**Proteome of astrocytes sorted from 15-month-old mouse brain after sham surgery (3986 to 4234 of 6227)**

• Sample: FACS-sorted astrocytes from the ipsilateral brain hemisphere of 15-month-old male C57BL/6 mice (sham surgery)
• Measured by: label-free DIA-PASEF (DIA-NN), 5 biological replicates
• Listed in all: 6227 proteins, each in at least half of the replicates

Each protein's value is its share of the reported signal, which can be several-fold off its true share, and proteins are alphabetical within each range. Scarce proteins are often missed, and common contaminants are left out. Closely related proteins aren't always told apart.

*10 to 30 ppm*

| gene | name |
| --- | --- |
| Aars2 | Alanine--tRNA ligase, mitochondrial |
| Abca2 | ATP-binding cassette sub-family A member 2 |
| Abcf3 | ATP-binding cassette sub-family F member 3 |
| Acbd6 | Acyl-CoA-binding domain-containing protein 6 |
| Acy3 | N-acyl-aromatic-L-amino acid amidohydrolase (carboxylate-forming) |
| Adrm1 | Proteasomal ubiquitin receptor ADRM1 |
| Akt1 | RAC-alpha serine/threonine-protein kinase |
| Aldh18a1 | Delta-1-pyrroline-5-carboxylate synthase |
| Aldh1a2 | Retinal dehydrogenase 2 |
| Alg5 | Dolichyl-phosphate beta-glucosyltransferase |
| Amot | Angiomotin |
| Anapc4 | Anaphase-promoting complex subunit 4 |
| Anapc5 | Anaphase-promoting complex subunit 5 |
| Anpep | Aminopeptidase N |
| Apba2 | Amyloid-beta A4 precursor protein-binding family A member 2 |
| Apoa1 | Apolipoprotein A-I |
| Arl6 | ADP-ribosylation factor-like protein 6 |
| Arsg | Arylsulfatase G |
| Atf7ip | Activating transcription factor 7-interacting protein 1 |
| Atp2a3 | Sarcoplasmic/endoplasmic reticulum calcium ATPase 3 |
| Atpaf2 | ATP synthase mitochondrial F1 complex assembly factor 2 |
| Aup1 | Lipid droplet-regulating VLDL assembly factor AUP1 |
| Bag2 | BAG family molecular chaperone regulator 2 |
| Bag4 | BAG family molecular chaperone regulator 4 |
| Bco2 | Carotenoid-cleaving dioxygenase, mitochondrial |
| Bin1 | Myc box-dependent-interacting protein 1 |
| Blzf1 | Golgin-45 |
| Bmi1 | Polycomb complex protein BMI-1 |
| Braf | Serine/threonine-protein kinase B-raf |
| Brd3 | Bromodomain-containing protein 3 |
| Camlg | Guided entry of tail-anchored proteins factor CAMLG |
| Capn1 | Calpain-1 catalytic subunit |
| Casp6 | Caspase-6 |
| Cc2d1a | Coiled-coil and C2 domain-containing protein 1A |
| Ccdc43 | Coiled-coil domain-containing protein 43 |
| Ccdc93 | Coiled-coil domain-containing protein 93 |
| Ccny | Cyclin-Y |
| Ccz1 | Vacuolar fusion protein CCZ1 homolog |
| Cd2ap | CD2-associated protein |
| Cdhr4 | Cadherin-related family member 4 |
| Cdk5rap2 | CDK5 regulatory subunit-associated protein 2 |
| Cep290 | Centrosomal protein of 290 kDa |
| Chmp5 | Charged multivesicular body protein 5 |
| Chmp7 | Charged multivesicular body protein 7 |
| Chst10 | Carbohydrate sulfotransferase 10 |
| Cisd2 | CDGSH iron-sulfur domain-containing protein 2 |
| Cisd3 | CDGSH iron-sulfur domain-containing protein 3, mitochondrial |
| Cntn2 | Contactin-2 |
| Cntnap2 | Contactin-associated protein-like 2 |
| Cops7b | COP9 signalosome complex subunit 7b |
| Coq10a | Coenzyme Q-binding protein COQ10 homolog B, mitochondrial |
| Cpeb3 | Cytoplasmic polyadenylation element-binding protein 3 |
| Cpne2 | Copine-2 |
| Crlf3 | Cytokine receptor-like factor 3 |
| Csk | Tyrosine-protein kinase CSK |
| Cspg5 | Chondroitin sulfate proteoglycan 5 |
| Ctif | CBP80/20-dependent translation initiation factor |
| Dagla | Diacylglycerol lipase-alpha |
| Dcxr | L-xylulose reductase |
| Dennd4c | DENN domain-containing protein 4C |
| Dmac2 | Distal membrane-arm assembly complex protein 2 |
| Dnajc19 | Mitochondrial import inner membrane translocase subunit TIM14 |
| Dnajc28 | DnaJ homolog subfamily C member 28 |
| Dnal4 | Dynein axonemal light chain 4 |
| Dnase2 | Deoxyribonuclease-2-alpha |
| Dpf3 | Zinc finger protein DPF3 |
| Dtd2 | D-aminoacyl-tRNA deacylase 2 |
| Ecpas | Proteasome adapter and scaffold protein ECM29 |
| Efhd1 | EF-hand domain-containing protein D1 |
| Ehhadh | Peroxisomal bifunctional enzyme |
| Eif4b | Eukaryotic translation initiation factor 4B |
| Eif4ebp2 | Eukaryotic translation initiation factor 4E-binding protein 2 |
| Erbin | Erbin |
| Ergic2 | Endoplasmic reticulum-Golgi intermediate compartment protein 2 |
| Exoc5 | Exocyst complex component 5 |
| Exosc10 | Exosome complex component 10 |
| Exosc3 | Exosome complex component RRP40 |
| Fam131b | Protein FAM131B |
| Fbxl20 | F-box/LRR-repeat protein 20 |
| Fbxo28 | F-box only protein 28 |
| Fcgrt | IgG receptor FcRn large subunit p51 |
| Fdft1 | Squalene synthase |
| Fez1 | Fasciculation and elongation protein zeta-1 |
| Fez2 | Fasciculation and elongation protein zeta-2 |
| Flad1 | FAD synthase |
| Frmd8 | FERM domain-containing protein 8 |
| Fuca2 | Plasma alpha-L-fucosidase |
| Gad1 | Glutamate decarboxylase 1 |
| Gale | UDP-glucose 4-epimerase |
| Gatb | Glutamyl-tRNA(Gln) amidotransferase subunit B, mitochondrial |
| Gipc1 | PDZ domain-containing protein GIPC1 |
| Gla | Alpha-galactosidase A |
| Glt8d1 | Glycosyltransferase 8 domain-containing protein 1 |
| Gnl3l | Guanine nucleotide-binding protein-like 3-like protein |
| Gpam | Glycerol-3-phosphate acyltransferase 1, mitochondrial |
| Gstm2 | Glutathione S-transferase Mu 2 |
| Gstm3 | Glutathione S-transferase Mu 3 |
| Gtf3c1 | General transcription factor 3C polypeptide 1 |
| Gtpbp1 | GTP-binding protein 1 |
| Gucy1b1 | Guanylate cyclase soluble subunit beta-1 |
| Hectd1 | E3 ubiquitin-protein ligase HECTD1 |
| Ift81 | Intraflagellar transport protein 81 homolog |
| Inip | SOSS complex subunit C |
| Inpp5a | Inositol polyphosphate-5-phosphatase A |
| Ipo4 | Importin-4 |
| Isg15 | Ubiquitin-like protein ISG15 |
| Kank2 | KN motif and ankyrin repeat domain-containing protein 2 |
| Klc2 | Kinesin light chain 2 |
| Kras | GTPase KRas |
| Kxd1 | KxDL motif-containing protein 1 |
| Larp4 | La-related protein 4 |
| Lias | Lipoyl synthase, mitochondrial |
| Lrrk1 | Leucine-rich repeat serine/threonine-protein kinase 1 |
| Map3k3 | Mitogen-activated protein kinase kinase kinase 3 |
| Mcm3ap | Germinal-center associated nuclear protein |
| Med15 | Mediator of RNA polymerase II transcription subunit 15 |
| Mfsd1 | Lysosomal dipeptide transporter MFSD1 |
| Micu1 | Calcium uptake protein 1, mitochondrial |
| Mier1 | Mesoderm induction early response protein 1 |
| Mrpl16 | Large ribosomal subunit protein uL16m |
| Mrpl24 | Large ribosomal subunit protein uL24m |
| Mrpl50 | Large ribosomal subunit protein mL50 |
| Mtnd5 | NADH-ubiquinone oxidoreductase chain 5 |
| Myh11 | Myosin-11 |
| N4bp2l2 | NEDD4-binding protein 2-like 2 |
| Naa30 | N-alpha-acetyltransferase 30 |
| Nab1 | NGFI-A-binding protein 1 |
| Nbas | Neuroblastoma amplified sequence |
| Ncor1 | Nuclear receptor corepressor 1 |
| Ndst1 | Bifunctional heparan sulfate N-deacetylase/N-sulfotransferase 1 |
| Nemf | Ribosome quality control complex subunit NEMF |
| Nipa1 | Magnesium transporter NIPA1 |
| Nisch | Nischarin |
| Nptxr | Neuronal pentraxin receptor |
| Nrcam | Neuronal cell adhesion molecule |
| Nrf1 | Nuclear respiratory factor 1 |
| Nrm | Nurim |
| Nt5dc3 | 5'-nucleotidase domain-containing protein 3 |
| Ntmt1 | N-terminal Xaa-Pro-Lys N-methyltransferase 1 |
| Oard1 | ADP-ribose glycohydrolase OARD1 |
| Osbpl2 | Oxysterol-binding protein-related protein 2 |
| Pald1 | Paladin |
| Palmd | Palmdelphin |
| Parp12 | Protein mono-ADP-ribosyltransferase PARP12 |
| Pcbp3 | Poly(rC)-binding protein 3 |
| Pcif1 | mRNA (2'-O-methyladenosine-N(6)-)-methyltransferase |
| Pdzd8 | PDZ domain-containing protein 8 |
| Pgam5 | Serine/threonine-protein phosphatase PGAM5, mitochondrial |
| Pigk | GPI-anchor transamidase |
| Pipox | Peroxisomal sarcosine oxidase |
| Plod3 | Multifunctional procollagen lysine hydroxylase and glycosyltransferase LH3 |
| Pmch | Pro-MCH |
| Pnkd | Probable thioesterase PNKD |
| Podxl | Podocalyxin |
| Polb | DNA polymerase beta |
| Pole3 | DNA polymerase epsilon subunit 3 |
| Ppcdc | Phosphopantothenoylcysteine decarboxylase |
| Ppil4 | Peptidyl-prolyl cis-trans isomerase-like 4 |
| Ppp1r12c | Protein phosphatase 1 regulatory subunit 12C |
| Prkacb | cAMP-dependent protein kinase catalytic subunit beta |
| Prpf39 | Pre-mRNA-processing factor 39 |
| Prune1 | Exopolyphosphatase PRUNE1 |
| Ptdss1 | Phosphatidylserine synthase 1 |
| Ptpn1 | Tyrosine-protein phosphatase non-receptor type 1 |
| Pum1 | Pumilio homolog 1 |
| Q922M7 | Ashwin |
| Q9CRC3 | UPF0235 protein C15orf40 homolog |
| Q9D7E4 | UPF0449 protein C19orf25 homolog |
| Q9D9H8 | Mitochondrial protein C2orf69 homolog |
| QNG1 | Queuosine 5'-phosphate N-glycosylase/hydrolase |
| Rab22a | Ras-related protein Rab-22A |
| Rab39b | Ras-related protein Rab-39B |
| Rab3gap2 | Rab3 GTPase-activating protein non-catalytic subunit |
| Rabgap1 | Rab GTPase-activating protein 1 |
| Rabl2 | Rab-like protein 2A |
| Ranbp10 | Ran-binding protein 10 |
| Rbm5 | RNA-binding protein 5 |
| Rbms1 | RNA-binding motif, single-stranded-interacting protein 1 |
| Rbp2 | Retinol-binding protein 2 |
| Rbpms2 | RNA-binding protein with multiple splicing 2 |
| Rfc3 | Replication factor C subunit 3 |
| Rlig1 | RNA ligase 1 |
| Ropn1l | Ropporin-1-like protein |
| Rpl32 | Large ribosomal subunit protein eL32 |
| Rps29 | Small ribosomal subunit protein uS14 |
| Rragb | Ras-related GTP-binding protein B |
| Rrs1 | Ribosome biogenesis regulatory protein homolog |
| Rtl8b | CAAX box 1 homolog A (Human) |
| S100a4 | Protein S100-A4 |
| Scai | Protein SCAI |
| Sdf2l1 | Stromal cell-derived factor 2-like protein 1 |
| Setd3 | Actin-histidine N-methyltransferase |
| Sh2b1 | SH2B adapter protein 1 |
| Sigmar1 | Sigma non-opioid intracellular receptor 1 |
| Slc2a3 | Solute carrier family 2, facilitated glucose transporter member 3 |
| Slc30a5 | Proton-coupled zinc antiporter SLC30A5 |
| Slco1c1 | Solute carrier organic anion transporter family member 1C1 |
| Smad2 | Mothers against decapentaplegic homolog 2 |
| Snx33 | Sorting nexin-33 |
| Spart | Spartin |
| Spg7 | Mitochondrial inner membrane m-AAA protease component paraplegin |
| Ssu72 | RNA polymerase II subunit A C-terminal domain phosphatase SSU72 |
| St6galnac5 | Alpha-N-acetylgalactosaminide alpha-2,6-sialyltransferase 5 |
| Stau1 | Double-stranded RNA-binding protein Staufen homolog 1 |
| Sts | Steryl-sulfatase |
| Stx6 | Syntaxin-6 |
| Sugp1 | SURP and G-patch domain-containing protein 1 |
| Supt4h1a/Supt4h1b | Transcription elongation factor SPT4-A |
| Taf1 | Transcription initiation factor TFIID subunit 1 |
| Tapbp | Tapasin |
| Tbcd | Tubulin-specific chaperone D |
| Tecpr1 | Tectonin beta-propeller repeat-containing protein 1 |
| Tmbim6 | Bax inhibitor 1 |
| Tmem129 | E3 ubiquitin-protein ligase TM129 |
| Tmem59 | Transmembrane protein 59 |
| Tmod1 | Tropomodulin-1 |
| Tnpo3 | Transportin-3 |
| Tnrc6b | Trinucleotide repeat-containing gene 6B protein |
| Tomm40l | Mitochondrial import receptor subunit TOM40B |
| Tor1b | Torsin-1B |
| Tpbg | Trophoblast glycoprotein |
| Tpcn1 | Two pore calcium channel protein 1 |
| Traf7 | E3 ubiquitin-protein ligase TRAF7 |
| Trappc1 | Trafficking protein particle complex subunit 1 |
| Trappc5 | Trafficking protein particle complex subunit 5 |
| Trim24 | Transcription intermediary factor 1-alpha |
| Trip12 | E3 ubiquitin-protein ligase TRIP12 |
| Trmt2a | tRNA (uracil-5-)-methyltransferase homolog A |
| Tuft1 | Tuftelin |
| Tusc2 | Tumor suppressor candidate 2 |
| Ube2j1 | Ubiquitin-conjugating enzyme E2 J1 |
| Ube4b | Ubiquitin conjugation factor E4 B |
| Ubp1 | Upstream-binding protein 1 |
| Usp15 | Ubiquitin carboxyl-terminal hydrolase 15 |
| Usp54 | Ubiquitin carboxyl-terminal hydrolase 54 |
| Vac14 | Protein VAC14 homolog |
| Vps26c | Vacuolar protein sorting-associated protein 26C |
| Vps37a | Vacuolar protein sorting-associated protein 37A |
| Wdr74 | WD repeat-containing protein 74 |
| Wipf1 | WAS/WASL-interacting protein family member 1 |
| Wipf2 | WAS/WASL-interacting protein family member 2 |
| Wipi2 | WD repeat domain phosphoinositide-interacting protein 2 |
| Yipf5 | Protein YIPF5 |
| Zc3hc1 | Zinc finger C3HC-type protein 1 |
| Zcchc24 | Zinc finger CCHC domain-containing protein 24 |
| Zfpl1 | Zinc finger protein-like 1 |
| Znf219 | Zinc finger protein 219 |
| Zranb2 | Zinc finger Ran-binding domain-containing protein 2 |
| Zscan26 | Zinc finger and SCAN domain-containing protein 26 |